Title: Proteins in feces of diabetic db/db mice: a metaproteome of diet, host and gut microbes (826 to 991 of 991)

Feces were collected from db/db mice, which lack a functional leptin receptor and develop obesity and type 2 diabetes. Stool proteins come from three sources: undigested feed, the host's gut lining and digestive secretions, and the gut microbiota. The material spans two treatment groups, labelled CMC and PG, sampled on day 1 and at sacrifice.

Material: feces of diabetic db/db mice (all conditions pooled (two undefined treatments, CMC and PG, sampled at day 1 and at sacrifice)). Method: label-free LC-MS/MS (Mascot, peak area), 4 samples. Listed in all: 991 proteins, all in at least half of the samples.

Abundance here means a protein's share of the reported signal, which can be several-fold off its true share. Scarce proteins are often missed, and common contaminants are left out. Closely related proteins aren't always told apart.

826. HSP82 – Heat shock protein 82 [Q08277] from Zea mays: 2.4 ppm, found in 2 of 4
827. P01746 – Ig heavy chain V region 93G7 from Mus musculus: 2.4 ppm, found in 3 of 4
828. greA – Transcription elongation factor GreA [A5FJJ8] from Flavobacterium johnsoniae: 2.4 ppm, found in 2 of 4
829. Rps18 – Small ribosomal subunit protein uS13 [P62270] from Mus musculus: 2.3 ppm, found in 2 of 4
830. Gstm2 – Glutathione S-transferase Mu 2 [P15626] from Mus musculus: 2.3 ppm, found in 3 of 4
831. Mug1 – Murinoglobulin-1 [P28665] from Mus musculus: 2.3 ppm, found in 2 of 4
832. RBBI3.3 – Bowman-Birk type bran trypsin inhibitor [A2WK50] from Oryza sativa: 2.3 ppm
833. Fabp2 – Fatty acid-binding protein, intestinal [P55050] from Mus musculus: 2.3 ppm
834. eno – Enolase [A0L7X8] from Magnetococcus marinus: 2.2 ppm, found in 3 of 4
835. rplB – Large ribosomal subunit protein uL2 [A3PF44] from Prochlorococcus marinus: 2.2 ppm, found in 3 of 4
836. rpsF – Small ribosomal subunit protein bS6 [Q74M28] from Lactobacillus johnsonii: 2.2 ppm, found in 3 of 4
837. Atic – Bifunctional purine biosynthesis protein ATIC [Q9CWJ9] from Mus musculus: 2.2 ppm, found in 2 of 4
838. atpD – ATP synthase subunit beta [Q0AKW0] from Maricaulis maris: 2.1 ppm, found in 2 of 4
839. eno – Enolase [P33675] from Zymomonas mobilis: 2.1 ppm, found in 2 of 4
840. Acads – Short-chain specific acyl-CoA dehydrogenase, mitochondrial [Q07417] from Mus musculus: 2.1 ppm, found in 2 of 4
841. P04945 – Ig kappa chain V-VI region NQ2-6.1 from Mus musculus: 2.1 ppm, found in 3 of 4
842. rpsB – 30S ribosomal protein S2 [RS2_LACSS] from Lactobacillus sakei: 2.1 ppm, found in 3 of 4
843. Tuba1a – Tubulin alpha-1A chain [P68369] from Mus musculus: 2.1 ppm, found in 2 of 4
844. tuf1 – Elongation factor Tu 1 [Q0AUH8] from Syntrophomonas wolfei: 2.1 ppm, found in 3 of 4
845. Os01g0760600 – Aspartate aminotransferase, cytoplasmic [P37833] from Oryza sativa: 2.1 ppm, found in 2 of 4
846. hagA – Hemagglutinin A [P59915] from Porphyromonas gingivalis: 2.1 ppm, found in 2 of 4
847. Tufm – Elongation factor Tu, mitochondrial [Q8BFR5] from Mus musculus: 2 ppm, found in 2 of 4
848. aspS – Aspartate--tRNA ligase [Q64TQ1] from Bacteroides fragilis: 2 ppm, found in 3 of 4
849. rplE – Large ribosomal subunit protein uL5 [Q88XX4] from Lactiplantibacillus plantarum: 2 ppm, found in 3 of 4
850. crt – Short-chain-enoyl-CoA hydratase [P52046] from Clostridium acetobutylicum: 2 ppm, found in 2 of 4
851. tuf – Elongation factor Tu [B4S5M9] from Prosthecochloris aestuarii: 2 ppm, found in 2 of 4
852. Ceacam20 – Cell adhesion molecule CEACAM20 [Q9D2Z1] from Mus musculus: 2 ppm, found in 3 of 4
853. Arhgdia – Rho GDP-dissociation inhibitor 1 [Q99PT1] from Mus musculus: 2 ppm, found in 2 of 4
854. rpsR – Small ribosomal subunit protein bS18 [A6LIX8] from Parabacteroides distasonis: 1.9 ppm, found in 2 of 4
855. atpD – ATP synthase subunit beta [ATPB_OCHA4] from Ochrobactrum anthropi: 1.9 ppm, found in 2 of 4
856. rplA – 50S ribosomal protein L1 [RL1_GRAFK] from Gramella forsetii: 1.9 ppm, found in 3 of 4
857. Rpl12 – Large ribosomal subunit protein uL11 [P35979] from Mus musculus: 1.9 ppm, found in 2 of 4
858. cysS – Cysteine--tRNA ligase [C3KVS3] from Clostridium botulinum: 1.9 ppm, found in 2 of 4
859. groEL – Chaperonin GroEL [B8D0Z4] from Halothermothrix orenii: 1.9 ppm, found in 3 of 4
860. Ahcyl2 – Putative adenosylhomocysteinase 3 [Q68FL4] from Mus musculus: 1.9 ppm, found in 3 of 4
861. atpD – ATP synthase subunit beta [ATPB_GRAFK] from Gramella forsetii: 1.8 ppm, found in 2 of 4
862. Slc6a14 – Sodium- and chloride-dependent neutral and basic amino acid transporter B(0+) [Q9JMA9] from Mus musculus: 1.8 ppm, found in 2 of 4
863. Akr1c13 – Aldo-keto reductase family 1 member C13 [Q8VC28] from Mus musculus: 1.8 ppm, found in 2 of 4
864. rpoA – DNA-directed RNA polymerase subunit alpha [RPOA_DESAG] from Desulfovibrio alaskensis: 1.8 ppm, found in 2 of 4
865. Gdi2 – Rab GDP dissociation inhibitor beta [Q61598] from Mus musculus: 1.8 ppm, found in 2 of 4
866. Lgals2 – Galectin-2 [Q9CQW5] from Mus musculus: 1.7 ppm, found in 2 of 4
867. Ppia – Peptidyl-prolyl cis-trans isomerase A [P17742] from Mus musculus: 1.7 ppm, found in 2 of 4
868. Gna11 – Guanine nucleotide-binding protein subunit alpha-11 [P21278] from Mus musculus: 1.7 ppm, found in 2 of 4
869. codY – Global transcriptional regulator CodY [Q895L3] from Clostridium tetani: 1.7 ppm, found in 2 of 4
870. MT1890 – UPF0053 protein MT1890 [P9WFP2] from Mycobacterium tuberculosis: 1.7 ppm, found in 3 of 4
871. Slc34a2 – Sodium-dependent phosphate transport protein 2B [Q9DBP0] from Mus musculus: 1.7 ppm, found in 2 of 4
872. argF – Ornithine carbamoyltransferase [Q01327] from Neisseria polysaccharea: 1.7 ppm, found in 2 of 4
873. Gnb2 – Guanine nucleotide-binding protein G(I)/G(S)/G(T) subunit beta-2 [P62880] from Mus musculus: 1.6 ppm
874. P01723 – Ig lambda-1 chain V region from Mus musculus: 1.6 ppm, found in 2 of 4
875. Pgam1 – Phosphoglycerate mutase 1 [Q9DBJ1] from Mus musculus: 1.6 ppm, found in 3 of 4
876. atpA – ATP synthase subunit alpha [Q0C0Z8] from Hyphomonas neptunium: 1.6 ppm, found in 2 of 4
877. alaS – Alanine--tRNA ligase [A6LEZ8] from Parabacteroides distasonis: 1.6 ppm, found in 3 of 4
878. Prdx3 – Thioredoxin-dependent peroxide reductase, mitochondrial [P20108] from Mus musculus: 1.6 ppm, found in 3 of 4
879. Blmh – Bleomycin hydrolase [Q8R016] from Mus musculus: 1.6 ppm, found in 3 of 4
880. Cib1 – Calcium and integrin-binding protein 1 [Q9Z0F4] from Mus musculus: 1.6 ppm, found in 2 of 4
881. rpoB – DNA-directed RNA polymerase subunit beta [Q7MX27] from Porphyromonas gingivalis: 1.6 ppm, found in 2 of 4
882. Tpi1 – Triosephosphate isomerase [P17751] from Mus musculus: 1.6 ppm, found in 2 of 4
883. P08440 – Fructose-bisphosphate aldolase, cytoplasmic isozyme from Zea mays: 1.6 ppm, found in 2 of 4
884. Acox1 – Peroxisomal acyl-coenzyme A oxidase 1 [Q9R0H0] from Mus musculus: 1.5 ppm, found in 2 of 4
885. CYP – Peptidyl-prolyl cis-trans isomerase [P21569] from Zea mays: 1.5 ppm, found in 3 of 4
886. aroA – 3-phosphoshikimate 1-carboxyvinyltransferase [AROA_BACSK] from Bacillus clausii: 1.5 ppm, found in 2 of 4
887. Suclg2 – Succinate--CoA ligase [GDP-forming] subunit beta, mitochondrial [Q9Z2I8] from Mus musculus: 1.5 ppm, found in 2 of 4
888. Acsf2 – Medium-chain acyl-CoA ligase ACSF2, mitochondrial [Q8VCW8] from Mus musculus: 1.5 ppm, found in 2 of 4
889. rpsK – 30S ribosomal protein S11 [RS11_LACBA] from Lactobacillus brevis: 1.5 ppm, found in 3 of 4
890. Ndufs5 – NADH dehydrogenase [ubiquinone] iron-sulfur protein 5 [Q99LY9] from Mus musculus: 1.5 ppm, found in 3 of 4
891. rplL – Large ribosomal subunit protein bL12 [B2VG95] from Erwinia tasmaniensis: 1.5 ppm, found in 2 of 4
892. rplV – Large ribosomal subunit protein uL22 [Q03EC1] from Pediococcus pentosaceus: 1.4 ppm, found in 3 of 4
893. rplN – Large ribosomal subunit protein uL14 [Q839F4] from Enterococcus faecalis: 1.4 ppm, found in 2 of 4
894. P18528 – Ig heavy chain V region 6.96 from Mus musculus: 1.4 ppm, found in 2 of 4
895. Cltc – Clathrin heavy chain 1 [Q68FD5] from Mus musculus: 1.4 ppm, found in 2 of 4
896. Rpn1 – Dolichyl-diphosphooligosaccharide--protein glycosyltransferase subunit 1 [Q91YQ5] from Mus musculus: 1.4 ppm, found in 2 of 4
897. fusA – Elongation factor G [Q2SSW9] from Mycoplasma capricolum: 1.4 ppm, found in 3 of 4
898. Pdia6 – Protein disulfide-isomerase A6 [Q922R8] from Mus musculus: 1.3 ppm, found in 3 of 4
899. Krt7 – Keratin, type II cytoskeletal 7 [Q9DCV7] from Mus musculus: 1.3 ppm, found in 2 of 4
900. rpoB – DNA-directed RNA polymerase subunit beta [A5CC93] from Orientia tsutsugamushi: 1.3 ppm, found in 2 of 4
901. Ociad2 – OCIA domain-containing protein 2 [Q9D8W7] from Mus musculus: 1.3 ppm, found in 2 of 4
902. Bst1 – ADP-ribosyl cyclase/cyclic ADP-ribose hydrolase 2 [Q64277] from Mus musculus: 1.3 ppm, found in 2 of 4
903. clpP – ATP-dependent Clp protease proteolytic subunit [C4ZGF4] from Agathobacter rectalis: 1.3 ppm, found in 3 of 4
904. groEL – Chaperonin GroEL [Q8A6P8] from Bacteroides thetaiotaomicron: 1.2 ppm, found in 3 of 4
905. Hadhb – Trifunctional enzyme subunit beta, mitochondrial [Q99JY0] from Mus musculus: 1.2 ppm, found in 2 of 4
906. rplV – Large ribosomal subunit protein uL22 [Q7ANU3] from Listeria innocua: 1.2 ppm, found in 2 of 4
907. carB – Carbamoyl phosphate synthase large chain [B0KBW4] from Thermoanaerobacter pseudethanolicus: 1.2 ppm, found in 2 of 4
908. tuf2 – Elongation factor Tu 2 [Q2RQU6] from Rhodospirillum rubrum: 1.2 ppm, found in 2 of 4
909. Serping1 – Plasma protease C1 inhibitor [P97290] from Mus musculus: 1.2 ppm, found in 2 of 4
910. Ethe1 – Persulfide dioxygenase ETHE1, mitochondrial [Q9DCM0] from Mus musculus: 1.1 ppm, found in 2 of 4
911. dnaK – Chaperone protein DnaK [Q89YW6] from Bacteroides thetaiotaomicron: 1.1 ppm, found in 3 of 4
912. rplT – 50S ribosomal protein L20 [RL20_CLOPH] from Clostridium phytofermentans: 1.1 ppm, found in 2 of 4
913. ubiD – 3-octaprenyl-4-hydroxybenzoate carboxy-lyase [Q8D380] from Wigglesworthia glossinidia: 1.1 ppm, found in 2 of 4
914. BIPE2 – Luminal-binding protein 2 [P24067] from Zea mays: 1.1 ppm, found in 3 of 4
915. tpiA – Triosephosphate isomerase [P47670] from Mycoplasma genitalium: 1.1 ppm
916. Reg3a – Regenerating islet-derived protein 3-alpha [O09037] from Mus musculus: 1.1 ppm, found in 2 of 4
917. Rps16 – Small ribosomal subunit protein uS9 [P14131] from Mus musculus: 1.1 ppm, found in 2 of 4
918. ADH1 – Alcohol dehydrogenase 1 [P00333] from Zea mays: 1.1 ppm, found in 2 of 4
919. Rpl7 – Large ribosomal subunit protein uL30 [P14148] from Mus musculus: 1.1 ppm, found in 2 of 4
920. groEL – Chaperonin GroEL [A4J8H4] from Desulforamulus reducens: 1 ppm, found in 2 of 4
921. Pls3 – Plastin-3 [Q99K51] from Mus musculus: 1 ppm, found in 2 of 4
922. Atp12a – Potassium-transporting ATPase alpha chain 2 [Q9Z1W8] from Mus musculus: 1 ppm, found in 2 of 4
923. EXPB3 – Expansin-B3 [Q336T5] from Oryza sativa: 1 ppm, found in 2 of 4
924. P01638 – Ig kappa chain V-V region L6 from Mus musculus: 1 ppm, found in 2 of 4
925. Pgd – 6-phosphogluconate dehydrogenase, decarboxylating [Q9DCD0] from Mus musculus: 0.98 ppm, found in 3 of 4
926. rpoA – DNA-directed RNA polymerase subunit alpha [Q6AD21] from Leifsonia xyli: 0.98 ppm, found in 3 of 4
927. Ces1 – Liver carboxylesterase 1 [Q8VCC2] from Mus musculus: 0.96 ppm, found in 3 of 4
928. glgC – Glucose-1-phosphate adenylyltransferase [B8G1G5] from Desulfitobacterium hafniense: 0.95 ppm, found in 2 of 4
929. alaS1 – Alanine--tRNA ligase 1 [SYA1_CLOPH] from Clostridium phytofermentans: 0.93 ppm, found in 3 of 4
930. Hspa9 – Stress-70 protein, mitochondrial [GRP75_MOUSE] from Mus musculus: 0.92 ppm, found in 3 of 4
931. BMY1 – Beta-amylase Tri a 17 [P93594] from Triticum aestivum: 0.92 ppm, found in 2 of 4
932. purC – Phosphoribosylaminoimidazole-succinocarboxamide synthase [A6Q3C7] from Nitratiruptor sp.: 0.92 ppm, found in 2 of 4
933. Ppa1 – Inorganic pyrophosphatase [Q9D819] from Mus musculus: 0.91 ppm, found in 2 of 4
934. Prom1 – Prominin-1 [O54990] from Mus musculus: 0.89 ppm, found in 3 of 4
935. Asah1 – Acid ceramidase [Q9WV54] from Mus musculus: 0.84 ppm, found in 3 of 4
936. Rab8a – Ras-related protein Rab-8A [P55258] from Mus musculus: 0.82 ppm, found in 2 of 4
937. lysS – Lysine--tRNA ligase [B6YRR7] from Azobacteroides pseudotrichonymphae: 0.82 ppm, found in 2 of 4
938. P08031 – 16 kDa gamma-zein from Zea mays: 0.79 ppm, found in 2 of 4
939. dapL – LL-diaminopimelate aminotransferase [Q7UZZ3] from Prochlorococcus marinus: 0.78 ppm, found in 3 of 4
940. tpiA – Triosephosphate isomerase [TPIS_BACWK] from Bacillus weihenstephanensis: 0.74 ppm, found in 3 of 4
941. tuf – Elongation factor Tu [Q88VE0] from Lactiplantibacillus plantarum: 0.71 ppm, found in 2 of 4
942. Hmgb1 – High mobility group protein B1 [P63158] from Mus musculus: 0.69 ppm
943. hppA – Putative K(+)-stimulated pyrophosphate-energized sodium pump [Q8A294] from Bacteroides thetaiotaomicron: 0.68 ppm, found in 3 of 4
944. rpoC – DNA-directed RNA polymerase subunit beta' [Q250N9] from Desulfitobacterium hafniense: 0.68 ppm, found in 2 of 4
945. Tubb3 – Tubulin beta-3 chain [Q9ERD7] from Mus musculus: 0.66 ppm, found in 2 of 4
946. groL – 60 kDa chaperonin [CH60_LACS1] from Lactobacillus salivarius: 0.65 ppm, found in 2 of 4
947. tuf – Elongation factor Tu [Q0RRS3] from Frankia alni: 0.65 ppm, found in 3 of 4
948. dnaK – Chaperone protein DnaK [C3PJM6] from Corynebacterium aurimucosum: 0.65 ppm, found in 2 of 4
949. P18525 – Ig heavy chain V region 5-84 from Mus musculus: 0.65 ppm, found in 2 of 4
950. Dld – Dihydrolipoyl dehydrogenase, mitochondrial [O08749] from Mus musculus: 0.63 ppm, found in 2 of 4
951. Pdcd6ip – Programmed cell death 6-interacting protein [Q9WU78] from Mus musculus: 0.58 ppm, found in 3 of 4
952. atpA – V-type ATP synthase alpha chain [VATA_PEPD6] from Peptoclostridium difficile: 0.56 ppm, found in 2 of 4
953. tuf – Elongation factor Tu [A5IYA9] from Mycoplasmopsis agalactiae: 0.55 ppm, found in 3 of 4
954. Eps8l2 – Epidermal growth factor receptor kinase substrate 8-like protein 2 [Q99K30] from Mus musculus: 0.55 ppm, found in 2 of 4
955. rpsP – Small ribosomal subunit protein bS16 [A6LCP4] from Parabacteroides distasonis: 0.54 ppm, found in 3 of 4
956. Idh1 – Isocitrate dehydrogenase [NADP] cytoplasmic [O88844] from Mus musculus: 0.52 ppm, found in 2 of 4
957. Nov – Protein NOV homolog [NOV_MOUSE] from Mus musculus: 0.48 ppm, found in 2 of 4
958. Micu2 – Calcium uptake protein 2, mitochondrial [Q8CD10] from Mus musculus: 0.47 ppm, found in 2 of 4
959. pckA – Phosphoenolpyruvate carboxykinase (ATP) [Q6CZP5] from Pectobacterium atrosepticum: 0.46 ppm, found in 2 of 4
960. nqrA – Na(+)-translocating NADH-quinone reductase subunit A [Q3KL61] from Chlamydia trachomatis: 0.45 ppm, found in 2 of 4
961. pfl – Formate acetyltransferase [O32797] from Lactococcus lactis: 0.44 ppm, found in 2 of 4
962. Coro1c – Coronin-1C [Q9WUM4] from Mus musculus: 0.43 ppm, found in 2 of 4
963. pfkA2 – ATP-dependent 6-phosphofructokinase 2 [Q8XL57] from Clostridium perfringens: 0.41 ppm, found in 2 of 4
964. metG – Methionine--tRNA ligase [Q8XHG1] from Clostridium perfringens: 0.4 ppm, found in 2 of 4
965. Ctnnb1 – Catenin beta-1 [Q02248] from Mus musculus: 0.39 ppm, found in 2 of 4
966. LTP2-B – Non-specific lipid-transfer protein 2B [Q2QYL2] from Oryza sativa: 0.38 ppm, found in 2 of 4
967. Anks4b – Ankyrin repeat and SAM domain-containing protein 4B [Q8K3X6] from Mus musculus: 0.36 ppm, found in 3 of 4
968. rpsT – Small ribosomal subunit protein bS20 [Q74JV0] from Lactobacillus johnsonii: 0.36 ppm, found in 2 of 4
969. P01796 – Ig heavy chain V-III region A4 from Mus musculus: 0.35 ppm, found in 2 of 4
970. P01643 – Ig kappa chain V-V region MOPC 173 from Mus musculus: 0.34 ppm, found in 2 of 4
971. ydbK – Probable pyruvate-flavodoxin oxidoreductase [P52647] from Escherichia coli: 0.34 ppm, found in 2 of 4
972. Ces1f – Carboxylesterase 1F [CES1F_MOUSE] from Mus musculus: 0.32 ppm, found in 2 of 4
973. Bdh1 – D-beta-hydroxybutyrate dehydrogenase, mitochondrial [Q80XN0] from Mus musculus: 0.31 ppm, found in 2 of 4
974. MSMEG_4920 – Probable acetyl-CoA acetyltransferase [A0R1Y7] from Mycolicibacterium smegmatis: 0.31 ppm, found in 2 of 4
975. Nme2 – Nucleoside diphosphate kinase B [Q01768] from Mus musculus: 0.29 ppm, found in 2 of 4
976. rplC – Large ribosomal subunit protein uL3 [A6LEJ1] from Parabacteroides distasonis: 0.29 ppm, found in 2 of 4
977. pfkA2 – ATP-dependent 6-phosphofructokinase 2 [Q8A624] from Bacteroides thetaiotaomicron: 0.27 ppm, found in 2 of 4
978. gapA – Glyceraldehyde-3-phosphate dehydrogenase A [P0A9B4] from Escherichia coli: 0.26 ppm, found in 2 of 4
979. metK – S-adenosylmethionine synthase [Q5HNB8] from Staphylococcus epidermidis: 0.24 ppm, found in 2 of 4
980. Ambp – Protein AMBP [Q07456] from Mus musculus: 0.23 ppm, found in 3 of 4
981. rpsM – Small ribosomal subunit protein uS13 [A8ZV79] from Desulfosudis oleivorans: 0.22 ppm, found in 2 of 4
982. Ctnna1 – Catenin alpha-1 [P26231] from Mus musculus: 0.21 ppm, found in 2 of 4
983. Glg1 – Golgi apparatus protein 1 [Q61543] from Mus musculus: 0.14 ppm, found in 2 of 4
984. rplB – 50S ribosomal protein L2 [RL2_MYCMO] from Mycoplasma mobile: 0.13 ppm, found in 2 of 4
985. GER1 – Germin-like protein 8-4 [Q6YZZ6] from Oryza sativa: 0.12 ppm, found in 3 of 4
986. Rras2 – Ras-related protein R-Ras2 [P62071] from Mus musculus: 0.11 ppm, found in 2 of 4
987. groEL – Chaperonin GroEL [A6LIG0] from Parabacteroides distasonis: 0.11 ppm, found in 2 of 4
988. Obp1a – Odorant-binding protein 1a [Q9D3H2] from Mus musculus: 0.079 ppm, found in 2 of 4
989. Cpt1a – Carnitine O-palmitoyltransferase 1, liver isoform [P97742] from Mus musculus: 0.075 ppm, found in 2 of 4
990. rplD – Large ribosomal subunit protein uL4 [P61064] from Lactobacillus johnsonii: 0.051 ppm, found in 2 of 4
991. ATP9 – ATP synthase subunit 9, mitochondrial [P00840] from Zea mays: 0.019 ppm, found in 2 of 4